## rne (Ribonuclease E) in Bordetella pertussis [Q7VSF2]

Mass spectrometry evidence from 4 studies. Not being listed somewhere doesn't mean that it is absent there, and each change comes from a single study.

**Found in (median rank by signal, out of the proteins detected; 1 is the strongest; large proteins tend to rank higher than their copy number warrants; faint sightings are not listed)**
cultured cells — no. 520 of 1500 (4 studies, 260 to 740)

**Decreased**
Bordetella pertussis Tohama I cultured in Steiner-Scholte medium | hfq deletion vs wild type, both in iron-replete medium | 2-fold (n=4)
Bordetella pertussis Tohama I cultured in Steiner-Scholte medium | hfq deletion vs wild type, both in iron-depleted medium | 1.6-fold (n=4)
Bordetella pertussis Tohama I bacterial cells grown in Stainer-Scholte medium | JN1 rplN 5'-UTR mutant vs wild type | 1.9-fold (n=3)